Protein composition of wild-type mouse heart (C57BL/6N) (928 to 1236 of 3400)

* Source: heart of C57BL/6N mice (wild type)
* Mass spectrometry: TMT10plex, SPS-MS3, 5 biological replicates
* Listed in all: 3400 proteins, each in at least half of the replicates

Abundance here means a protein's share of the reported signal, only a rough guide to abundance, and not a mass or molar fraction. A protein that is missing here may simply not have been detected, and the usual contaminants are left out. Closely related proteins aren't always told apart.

* Ap2b1 (AP-2 complex subunit beta) [Q9DBG3]	120 ppm
* Acsf3 (Malonate--CoA ligase ACSF3, mitochondrial) [Q3URE1]	120 ppm
* Atpaf1 (ATP synthase mitochondrial F1 complex assembly factor 1) [Q811I0]	120 ppm
* Sdr39u1 (Epimerase family protein SDR39U1) [Q5M8N4]	120 ppm
* Mrpl33 (Large ribosomal subunit protein bL33m) [Q9CQP0]	120 ppm
* Timm9 (Mitochondrial import inner membrane translocase subunit Tim9) [Q9WV98]	120 ppm
* Atp6v1b2 (V-type proton ATPase subunit B, brain isoform) [P62814]	120 ppm
* Snrnp70 (U1 small nuclear ribonucleoprotein 70 kDa) [Q62376]	110 ppm
* Cmpk1 (UMP-CMP kinase) [Q9DBP5]	110 ppm
* Ppm1b (Protein phosphatase 1B) [Q99NF7]	110 ppm
* Pafah1b1 (Platelet-activating factor acetylhydrolase IB subunit beta) [P63005]	110 ppm
* Slc25a20 (Mitochondrial carnitine/acylcarnitine carrier protein) [Q9Z2Z6]	110 ppm
* Atp5if1 (ATPase inhibitor, mitochondrial) [O35143]	110 ppm
* Igkc (Immunoglobulin kappa constant) [P01837]	110 ppm
* Nfu1 (NFU1 iron-sulfur cluster scaffold homolog, mitochondrial) [Q9QZ23]	110 ppm
* Aspn (Asporin) [Q99MQ4]	110 ppm
* Dnpep (Aspartyl aminopeptidase) [Q9Z2W0]	110 ppm
* Rpl34 (Large ribosomal subunit protein eL34) [Q9D1R9]	110 ppm
* Dhodh (Dihydroorotate dehydrogenase (quinone), mitochondrial) [O35435]	110 ppm
* Uqcc3 (Ubiquinol-cytochrome-c reductase complex assembly factor 3) [Q8K2T4]	110 ppm
* Cops7a (COP9 signalosome complex subunit 7a) [Q9CZ04]	110 ppm
* Ranbp1 (Ran-specific GTPase-activating protein) [P34022]	110 ppm
* Prph (Peripherin) [P15331]	110 ppm
* Hp (Haptoglobin) [Q61646]	110 ppm
* Add1 (Alpha-adducin) [Q9QYC0]	110 ppm
* Capn2 (Calpain-2 catalytic subunit) [O08529]	110 ppm
* Psmd3 (26S proteasome non-ATPase regulatory subunit 3) [P14685]	110 ppm
* Pfkl (ATP-dependent 6-phosphofructokinase, liver type) [P12382]	110 ppm
* Akap1 (A-kinase anchor protein 1, mitochondrial) [O08715]	110 ppm
* Klc1 (Kinesin light chain 1) [O88447]	110 ppm
* Txndc12 (Thioredoxin domain-containing protein 12) [Q9CQU0]	110 ppm
* Fdx1 (Adrenodoxin, mitochondrial) [P46656]	110 ppm
* Cryz (Quinone oxidoreductase) [P47199]	110 ppm
* Erc1 (ELKS/Rab6-interacting/CAST family member 1) [Q99MI1]	110 ppm
* Canx (Calnexin) [P35564]	110 ppm
* Rpl18 (Large ribosomal subunit protein eL18) [P35980]	110 ppm
* Asph (Aspartyl/asparaginyl beta-hydroxylase) [Q8BSY0]	110 ppm
* Skp1 (S-phase kinase-associated protein 1) [Q9WTX5]	110 ppm
* Nucb1 (Nucleobindin-1) [Q02819]	110 ppm
* Isca1 (Iron-sulfur cluster assembly 1 homolog, mitochondrial) [Q9D924]	110 ppm
* Strap (Serine-threonine kinase receptor-associated protein) [Q9Z1Z2]	110 ppm
* Sun2 (SUN domain-containing protein 2) [Q8BJS4]	110 ppm
* Akr7a2 (Aflatoxin B1 aldehyde reductase member 2) [Q8CG76]	110 ppm
* Rbmx (RNA-binding motif protein, X chromosome) [Q9WV02]	110 ppm
* G3bp1 (Ras GTPase-activating protein-binding protein 1) [P97855]	110 ppm
* Tmpo (Lamina-associated polypeptide 2, isoforms alpha/zeta) [Q61033]	110 ppm
* Acot9/Acot10 (Acyl-coenzyme A thioesterase 9, mitochondrial) [Q9R0X4]	110 ppm
* Scrn3 (Secernin-3) [Q3TMH2]	110 ppm
* Upf1 (Regulator of nonsense transcripts 1) [Q9EPU0]	110 ppm
* Atxn2l (Ataxin-2-like protein) [Q7TQH0]	110 ppm
* Rps27 (Small ribosomal subunit protein eS27) [Q6ZWU9]	110 ppm
* Sumo2 (Small ubiquitin-related modifier 2) [P61957]	110 ppm
* Hmbs (Porphobilinogen deaminase) [P22907]	110 ppm
* Wars1 (Tryptophan--tRNA ligase, cytoplasmic) [P32921]	110 ppm
* Ppbp (Chemokine subfamily B Cys-X-Cys) [Q9EQI5]	110 ppm
* Ndufb8 (NADH dehydrogenase [ubiquinone] 1 beta subcomplex subunit 8, mitochondrial) [Q9D6J5]	110 ppm
* Ppp1r12c (Protein phosphatase 1 regulatory subunit 12C) [Q3UMT1]	100 ppm
* Ndufaf2 (NADH dehydrogenase [ubiquinone] 1 alpha subcomplex assembly factor 2) [Q59J78]	100 ppm
* Dnajc28 (DnaJ homolog subfamily C member 28) [Q8VCE1]	100 ppm
* Mrpl28 (Large ribosomal subunit protein bL28m) [Q9D1B9]	100 ppm
* Anxa4 (Annexin A4) [P97429]	100 ppm
* Ptges2 (Prostaglandin E synthase 2) [Q8BWM0]	100 ppm
* Hbb-b1 (Hemoglobin subunit beta-1) [P02088]	100 ppm
* Pnpla8 (Calcium-independent phospholipase A2-gamma) [Q8K1N1]	100 ppm
* Nedd4 (E3 ubiquitin-protein ligase NEDD4) [P46935]	100 ppm
* Mpc2 (Mitochondrial pyruvate carrier 2) [Q9D023]	100 ppm
* Uchl1 (Ubiquitin carboxyl-terminal hydrolase isozyme L1) [Q9R0P9]	100 ppm
* Xdh (Xanthine dehydrogenase/oxidase) [Q00519]	100 ppm
* Cand2 (Cullin-associated NEDD8-dissociated protein 2) [Q6ZQ73]	100 ppm
* Itih1 (Inter-alpha-trypsin inhibitor heavy chain H1) [Q61702]	100 ppm
* Homer2 (Homer protein homolog 2) [Q9QWW1]	100 ppm
* Mrps31 (Small ribosomal subunit protein mS31) [Q61733]	100 ppm
* Mrpl54 (Large ribosomal subunit protein mL54) [Q9CPW3]	100 ppm
* Bpnt1 (3'(2'),5'-bisphosphate nucleotidase 1) [Q9Z0S1]	100 ppm
* Bphl (Serine hydrolase BPHL) [Q8R164]	100 ppm
* Ndufaf3 (NADH dehydrogenase [ubiquinone] 1 alpha subcomplex assembly factor 3) [Q9JKL4]	100 ppm
* Apoc3 (Apolipoprotein C-III) [P33622]	100 ppm
* Mapkapk2 (MAP kinase-activated protein kinase 2) [P49138]	100 ppm
* Lrrc47 (Leucine-rich repeat-containing protein 47) [Q505F5]	100 ppm
* Pmm2 (Phosphomannomutase 2) [Q9Z2M7]	100 ppm
* A1bg (Alpha-1B-glycoprotein) [Q19LI2]	100 ppm
* Mrpl13 (Large ribosomal subunit protein uL13m) [Q9D1P0]	100 ppm
* Fahd2a (Oxaloacetate tautomerase Fahd2a, mitochondrial) [Q3TC72]	100 ppm
* Map2k4 (Dual specificity mitogen-activated protein kinase kinase 4) [P47809]	100 ppm
* Psma2 (Proteasome subunit alpha type-2) [P49722]	100 ppm
* Tom1 (Target of Myb1 membrane trafficking protein) [O88746]	100 ppm
* Prune1 (Exopolyphosphatase PRUNE1) [Q8BIW1]	100 ppm
* Tango2 (Transport and Golgi organization 2 homolog) [P54797]	100 ppm
* Mrps30 (Large ribosomal subunit protein mL65) [Q9D0G0]	100 ppm
* Pex19 (Peroxisomal biogenesis factor 19) [Q8VCI5]	100 ppm
* Fau (Ubiquitin-like FUBI-ribosomal protein eS30 fusion protein) [P62862]	100 ppm
* Mapre1 (Microtubule-associated protein RP/EB family member 1) [Q61166]	100 ppm
* Hook3 (Protein Hook homolog 3) [Q8BUK6]	100 ppm
* Rpl36 (Large ribosomal subunit protein eL36) [P47964]	100 ppm
* Pxn (Paxillin) [Q8VI36]	100 ppm
* Mrpl47 (Large ribosomal subunit protein uL29m) [Q8K2Y7]	100 ppm
* Ankrd1 (Ankyrin repeat domain-containing protein 1) [Q9CR42]	100 ppm
* Plin2 (Perilipin-2) [P43883]	99 ppm
* Golgb1 (Golgin B1) [E9PVZ8]	99 ppm
* Hspa2 (Heat shock-related 70 kDa protein 2) [P17156]	99 ppm
* Rock1 (Rho-associated protein kinase 1) [P70335]	99 ppm
* Cavin3 (Caveolae-associated protein 3) [Q91VJ2]	99 ppm
* Coa7 (Cytochrome c oxidase assembly factor 7) [Q921H9]	99 ppm
* Rpl27a (Large ribosomal subunit protein uL15) [P14115]	98 ppm
* Clpx (ATP-dependent clpX-like chaperone, mitochondrial) [Q9JHS4]	98 ppm
* Elob (Elongin-B) [P62869]	98 ppm
* Gnb1 (Guanine nucleotide-binding protein G(I)/G(S)/G(T) subunit beta-1) [P62874]	98 ppm
* Vps13c (Intermembrane lipid transfer protein VPS13C) [Q8BX70]	98 ppm
* Gk (Glycerol kinase) [Q64516]	98 ppm
* Serpina1e (Alpha-1-antitrypsin 1-5) [Q00898]	98 ppm
* Cnn2 (Calponin-2) [Q08093]	98 ppm
* Myo18b (Myosin XVIIIb) [E9PV66]	98 ppm
* Yars2 (Tyrosine--tRNA ligase, mitochondrial) [Q8BYL4]	98 ppm
* Bckdk (Branched-chain alpha-ketoacid dehydrogenase kinase) [O55028]	98 ppm
* Sgca (Alpha-sarcoglycan) [P82350]	98 ppm
* Rnh1 (Ribonuclease inhibitor) [Q91VI7]	97 ppm
* Lias (Lipoyl synthase, mitochondrial) [Q99M04]	97 ppm
* Tcerg1 (Transcription elongation regulator 1) [Q8CGF7]	97 ppm
* Vps36 (Vacuolar protein-sorting-associated protein 36) [Q91XD6]	97 ppm
* Mrps5 (Small ribosomal subunit protein uS5m) [Q99N87]	96 ppm
* Hnrnpul1 (Heterogeneous nuclear ribonucleoprotein U-like protein 1) [Q8VDM6]	96 ppm
* Mrps34 (Small ribosomal subunit protein mS34) [Q9JIK9]	96 ppm
* Ppp5c (Serine/threonine-protein phosphatase 5) [Q60676]	96 ppm
* Manf (Mesencephalic astrocyte-derived neurotrophic factor) [Q9CXI5]	96 ppm
* Naa15 (N-alpha-acetyltransferase 15, NatA auxiliary subunit) [Q80UM3]	96 ppm
* Itih2 (Inter-alpha-trypsin inhibitor heavy chain H2) [Q61703]	96 ppm
* Emilin1 (EMILIN-1) [Q99K41]	96 ppm
* Kars1 (Lysine--tRNA ligase) [Q99MN1]	96 ppm
* Adsl (Adenylosuccinate lyase) [P54822]	96 ppm
* Sri (Sorcin) [Q6P069]	95 ppm
* Gbp7 (Guanylate-binding protein 7) [Q91Z40]	95 ppm
* Gpd1 (Glycerol-3-phosphate dehydrogenase [NAD(+)], cytoplasmic) [P13707]	95 ppm
* Nck1 (SH2/SH3 adapter protein Nck1) [Q99M51]	95 ppm
* Golga2 (Golgin subfamily A member 2) [Q921M4]	95 ppm
* Khdrbs1 (KH domain-containing, RNA-binding, signal transduction-associated protein 1) [Q60749]	94 ppm
* Rps25 (Small ribosomal subunit protein eS25) [P62852]	94 ppm
* Ndufb6 (NADH dehydrogenase [ubiquinone] 1 beta subcomplex subunit 6) [Q3UIU2]	94 ppm
* Pals2 (Protein PALS2) [Q9JLB0]	94 ppm
* Oplah (5-oxoprolinase) [Q8K010]	94 ppm
* Rpl27 (Large ribosomal subunit protein eL27) [P61358]	94 ppm
* Rasip1 (Ras-interacting protein 1) [Q3U0S6]	94 ppm
* Rpl37a (Large ribosomal subunit protein eL43) [P61514]	94 ppm
* Acyp1 (Acylphosphatase-1) [P56376]	94 ppm
* Hars1 (Histidine--tRNA ligase, cytoplasmic) [Q61035]	94 ppm
* Cuta (Protein CutA) [Q9CQ89]	94 ppm
* Ptgr2 (Prostaglandin reductase 2) [Q8VDQ1]	93 ppm
* Bicd2 (Protein bicaudal D homolog 2) [Q921C5]	92 ppm
* Pdk2 ([Pyruvate dehydrogenase (acetyl-transferring)] kinase isozyme 2, mitochondrial) [Q9JK42]	92 ppm
* Mrps23 (Small ribosomal subunit protein mS23) [Q8VE22]	92 ppm
* Rps21 (Small ribosomal subunit protein eS21) [Q9CQR2]	92 ppm
* Gmpr (GMP reductase 1) [Q9DCZ1]	92 ppm
* Atp6v1e1 (V-type proton ATPase subunit E 1) [P50518]	91 ppm
* Dnajc11 (DnaJ homolog subfamily C member 11) [Q5U458]	91 ppm
* Afg1l (AFG1-like ATPase) [Q3V384]	91 ppm
* Mtfp1 (Mitochondrial fission process protein 1) [Q9CRB8]	90 ppm
* Amacr (Alpha-methylacyl-CoA racemase) [O09174]	90 ppm
* Oxsm (3-oxoacyl-[acyl-carrier-protein] synthase, mitochondrial) [Q9D404]	90 ppm
* Smtn (Smoothelin) [Q921U8]	90 ppm
* Ppp1r13l (RelA-associated inhibitor) [Q5I1X5]	90 ppm
* Lrrfip2 (Leucine-rich repeat flightless-interacting protein 2) [Q91WK0]	90 ppm
* Pfdn6 (Prefoldin subunit 6) [Q03958]	90 ppm
* Mrps12 (Small ribosomal subunit protein uS12m) [O35680]	90 ppm
* Serpinf2 (Alpha-2-antiplasmin) [Q61247]	89 ppm
* Apobec2 (C->U-editing enzyme APOBEC-2) [Q9WV35]	89 ppm
* Sh3glb2 (Endophilin-B2) [Q8R3V5]	89 ppm
* Farsb (Phenylalanine--tRNA ligase beta subunit) [Q9WUA2]	89 ppm
* Rbm3 (RNA-binding protein 3) [O89086]	89 ppm
* Igbp1 (Immunoglobulin-binding protein 1) [Q61249]	89 ppm
* Dhx9 (ATP-dependent RNA helicase A) [O70133]	89 ppm
* Metap2 (Methionine aminopeptidase 2) [O08663]	89 ppm
* Cbx1 (Chromobox protein homolog 1) [P83917]	89 ppm
* Mri1 (Methylthioribose-1-phosphate isomerase) [Q9CQT1]	89 ppm
* Stk24 (Serine/threonine-protein kinase 24) [Q99KH8]	88 ppm
* Ilf3 (Interleukin enhancer-binding factor 3) [Q9Z1X4]	88 ppm
* Coq7 (NADPH-dependent 3-demethoxyubiquinone 3-hydroxylase, mitochondrial) [P97478]	88 ppm
* Hspa1a (Heat shock 70 kDa protein 1A) [Q61696]	88 ppm
* Apeh (Acylamino-acid-releasing enzyme) [Q8R146]	88 ppm
* Prdx4 (Peroxiredoxin-4) [O08807]	88 ppm
* Snx5 (Sorting nexin-5) [Q9D8U8]	88 ppm
* Mrpl2 (Large ribosomal subunit protein uL2m) [Q9D773]	88 ppm
* Actr1a (Alpha-centractin) [P61164]	88 ppm
* Erlin2 (Erlin-2) [Q8BFZ9]	88 ppm
* Mrpl58 (Large ribosomal subunit protein mL62) [Q8R035]	88 ppm
* Eif4e (Eukaryotic translation initiation factor 4E) [P63073]	88 ppm
* Slc4a1 (Band 3 anion transport protein) [P04919]	87 ppm
* Capza1 (F-actin-capping protein subunit alpha-1) [P47753]	87 ppm
* Timm10 (Mitochondrial import inner membrane translocase subunit Tim10) [P62073]	87 ppm
* Macroh2a2 (Core histone macro-H2A.2) [Q8CCK0]	87 ppm
* Cep290 (Centrosomal protein of 290 kDa) [Q6A078]	87 ppm
* Sltm (SAFB-like transcription modulator) [Q8CH25]	87 ppm
* Syne1 (Nesprin-1) [Q6ZWR6]	87 ppm
* Nenf (Neudesin) [Q9CQ45]	86 ppm
* Nes (Nestin) [Q6P5H2]	86 ppm
* Sgcb (Beta-sarcoglycan) [P82349]	86 ppm
* Pmpcb (Mitochondrial-processing peptidase subunit beta) [Q9CXT8]	86 ppm
* Fadd (FAS-associated death domain protein) [Q61160]	86 ppm
* Lims1 (LIM and senescent cell antigen-like-containing domain protein 1) [Q99JW4]	86 ppm
* Slc25a3 (Solute carrier family 25 member 3) [Q8VEM8]	86 ppm
* Obsl1 (Obscurin-like protein 1) [D3YYU8]	86 ppm
* Eif3b (Eukaryotic translation initiation factor 3 subunit B) [Q8JZQ9]	86 ppm
* Tbcb (Tubulin-folding cofactor B) [Q9D1E6]	86 ppm
* Atxn2 (Ataxin-2) [O70305]	85 ppm
* Pfdn1 (Prefoldin subunit 1) [Q9CWM4]	85 ppm
* Tgfbi (Transforming growth factor-beta-induced protein ig-h3) [P82198]	85 ppm
* Dock7 (Dedicator of cytokinesis protein 7) [Q8R1A4]	85 ppm
* Mrps26 (Small ribosomal subunit protein mS26) [Q80ZS3]	85 ppm
* Ubl4a (Ubiquitin-like protein 4A) [P21126]	84 ppm
* Vbp1 (Prefoldin subunit 3) [P61759]	84 ppm
* Cpped1 (Serine/threonine-protein phosphatase CPPED1) [Q8BFS6]	84 ppm
* Map2k1 (Dual specificity mitogen-activated protein kinase kinase 1) [P31938]	84 ppm
* Kras (GTPase KRas) [P32883]	84 ppm
* Sars2 (Serine--tRNA ligase, mitochondrial) [Q9JJL8]	84 ppm
* Srp54 (Signal recognition particle subunit SRP54) [P14576]	84 ppm
* Cacybp (Calcyclin-binding protein) [Q9CXW3]	84 ppm
* Sf1 (Splicing factor 1) [Q64213]	84 ppm
* Serpinb6b (NK13) [O08804]	84 ppm
* Mrpl37 (Large ribosomal subunit protein mL37) [Q921S7]	84 ppm
* Lsm4 (U6 snRNA-associated Sm-like protein LSm4) [Q9QXA5]	84 ppm
* Fdxr (NADPH:adrenodoxin oxidoreductase, mitochondrial) [Q61578]	83 ppm
* Get3 (ATPase GET3) [O54984]	83 ppm
* Rars1 (Arginine--tRNA ligase, cytoplasmic) [Q9D0I9]	83 ppm
* Mrps15 (Small ribosomal subunit protein uS15m) [Q9DC71]	83 ppm
* Nutf2 (Nuclear transport factor 2) [P61971]	83 ppm
* Dctn3 (Dynactin subunit 3) [Q9Z0Y1]	83 ppm
* Fblim1 (Filamin-binding LIM protein 1) [Q71FD7]	83 ppm
* Nploc4 (Nuclear protein localization protein 4 homolog) [P60670]	82 ppm
* Rpl18a (Large ribosomal subunit protein eL20) [P62717]	82 ppm
* Cyb5r3 (NADH-cytochrome b5 reductase 3) [Q9DCN2]	82 ppm
* Ube2m (NEDD8-conjugating enzyme Ubc12) [P61082]	82 ppm
* Uso1 (General vesicular transport factor p115) [Q9Z1Z0]	82 ppm
* Cnpy2 (Protein canopy homolog 2) [Q9QXT0]	82 ppm
* Cap2 (Adenylyl cyclase-associated protein 2) [Q9CYT6]	82 ppm
* Anxa7 (Annexin A7) [Q07076]	81 ppm
* Ybx1 (Y-box-binding protein 1) [P62960]	81 ppm
* Pdp1 ([Pyruvate dehydrogenase [acetyl-transferring]]-phosphatase 1, mitochondrial) [Q3UV70]	81 ppm
* Csnk2a1 (Casein kinase II subunit alpha) [Q60737]	81 ppm
* Cacnb2 (Voltage-dependent L-type calcium channel subunit beta-2) [Q8CC27]	81 ppm
* Smim20 (Small integral membrane protein 20) [D3Z7Q2]	81 ppm
* Eef1g (Elongation factor 1-gamma) [Q9D8N0]	81 ppm
* Capn1 (Calpain-1 catalytic subunit) [O35350]	81 ppm
* Hagh (Hydroxyacylglutathione hydrolase, mitochondrial) [Q99KB8]	80 ppm
* Timm13 (Mitochondrial import inner membrane translocase subunit Tim13) [P62075]	80 ppm
* Oxsr1 (Serine/threonine-protein kinase OSR1) [Q6P9R2]	80 ppm
* Homer1 (Homer protein homolog 1) [Q9Z2Y3]	79 ppm
* Mrps35 (Small ribosomal subunit protein mS35) [Q8BJZ4]	79 ppm
* Impa1 (Inositol monophosphatase 1) [O55023]	79 ppm
* Msi2 (RNA-binding protein Musashi homolog 2) [Q920Q6]	79 ppm
* Opa3 (Optic atrophy 3 protein homolog) [Q505D7]	79 ppm
* Pcnp (PEST proteolytic signal-containing nuclear protein) [Q6P8I4]	79 ppm
* Ldhd (Probable D-lactate dehydrogenase, mitochondrial) [Q7TNG8]	79 ppm
* Fetub (Fetuin-B) [Q9QXC1]	79 ppm
* Uqcc2 (Ubiquinol-cytochrome c reductase complex assembly factor 2) [Q9CQY6]	79 ppm
* Papln (Papilin) [Q9EPX2]	79 ppm
* Pcm1 (Pericentriolar material 1 protein) [Q9R0L6]	79 ppm
* Lsm12 (Protein LSM12) [Q9D0R8]	79 ppm
* C1qbp (Complement component 1 Q subcomponent-binding protein, mitochondrial) [O35658]	78 ppm
* Lmod3 (Leiomodin-3) [E9QA62]	78 ppm
* Acacb (Acetyl-CoA carboxylase 2) [E9Q4Z2]	78 ppm
* Alyref (THO complex subunit 4) [O08583]	78 ppm
* Prkcsh (Glucosidase 2 subunit beta) [O08795]	78 ppm
* Cst3 (Cystatin-C) [P21460]	78 ppm
* CEFIP (Cardiac-enriched FHL2-interacting protein) [D3Z1D3]	78 ppm
* Crk (Adapter molecule crk) [Q64010]	78 ppm
* Cops3 (COP9 signalosome complex subunit 3) [O88543]	78 ppm
* Dhrs11 (Dehydrogenase/reductase SDR family member 11) [Q3U0B3]	78 ppm
* Lars1 (Leucine--tRNA ligase, cytoplasmic) [Q8BMJ2]	78 ppm
* Myh2 (Myosin-2) [G3UW82]	77 ppm
* Tollip (Toll-interacting protein) [Q9QZ06]	77 ppm
* Ptges3 (Prostaglandin E synthase 3) [Q9R0Q7]	77 ppm
* F13a1 (Coagulation factor XIII A chain) [Q8BH61]	77 ppm
* Rufy1 (RUN and FYVE domain-containing protein 1) [Q8BIJ7]	77 ppm
* Atp1a2 (Sodium/potassium-transporting ATPase subunit alpha-2) [Q6PIE5]	76 ppm
* Capns1 (Calpain small subunit 1) [O88456]	76 ppm
* Nudt16 (U8 snoRNA-decapping enzyme) [Q6P3D0]	76 ppm
* Ap2a1 (AP-2 complex subunit alpha-1) [P17426]	76 ppm
* Fam98a (Protein FAM98A) [Q3TJZ6]	76 ppm
* Vwa5a (von Willebrand factor A domain-containing protein 5A) [Q99KC8]	76 ppm
* Hmgb3 (High mobility group protein B3) [O54879]	76 ppm
* Apip (Methylthioribulose-1-phosphate dehydratase) [Q9WVQ5]	76 ppm
* Clpb (Mitochondrial disaggregase) [Q60649]	76 ppm
* Pgp (Glycerol-3-phosphate phosphatase) [Q8CHP8]	75 ppm
* Nhlrc2 (NHL repeat-containing protein 2) [Q8BZW8]	75 ppm
* Ctnnb1 (Catenin beta-1) [Q02248]	75 ppm
* Tbca (Tubulin-specific chaperone A) [P48428]	75 ppm
* Tomm22 (Mitochondrial import receptor subunit TOM22 homolog) [Q9CPQ3]	75 ppm
* Sec31a (Protein transport protein Sec31A) [Q3UPL0]	75 ppm
* B2m (Beta-2-microglobulin) [P01887]	75 ppm
* Ndufaf1 (Complex I intermediate-associated protein 30, mitochondrial) [Q9CWX2]	75 ppm
* Ecsit (Evolutionarily conserved signaling intermediate in Toll pathway, mitochondrial) [Q9QZH6]	75 ppm
* Abracl (Costars family protein ABRACL) [Q4KML4]	75 ppm
* Strn3 (Striatin-3) [Q9ERG2]	74 ppm
* Bola1 (BolA-like protein 1) [Q9D8S9]	74 ppm
* Plin5 (Perilipin-5) [Q8BVZ1]	74 ppm
* Gpcpd1 (Glycerophosphocholine phosphodiesterase GPCPD1) [Q8C0L9]	74 ppm
* Ganab (Neutral alpha-glucosidase AB) [Q8BHN3]	74 ppm
* Impdh2 (Inosine-5'-monophosphate dehydrogenase 2) [P24547]	74 ppm
* Cstb (Cystatin-B) [Q62426]	74 ppm
* Rala (Ras-related protein Ral-A) [P63321]	74 ppm
* Mtx2 (Metaxin-2) [O88441]	74 ppm
* Cops2 (COP9 signalosome complex subunit 2) [P61202]	73 ppm
* Septin2 (Septin-2) [P42208]	73 ppm
* Edf1 (Endothelial differentiation-related factor 1) [Q9JMG1]	73 ppm
* Cul5 (Cullin-5) [Q9D5V5]	73 ppm
* Inhca (Inhibitor of carbonic anhydrase) [Q9DBD0]	73 ppm
* Tars1 (Threonine--tRNA ligase 1, cytoplasmic) [Q9D0R2]	73 ppm
* Tpp2 (Tripeptidyl-peptidase 2) [Q64514]	73 ppm
* Wnk1 (Serine/threonine-protein kinase WNK1) [P83741]	73 ppm
* Serhl (Serine hydrolase-like protein) [Q9EPB5]	73 ppm
* Ppp3ca (Protein phosphatase 3 catalytic subunit alpha) [P63328]	73 ppm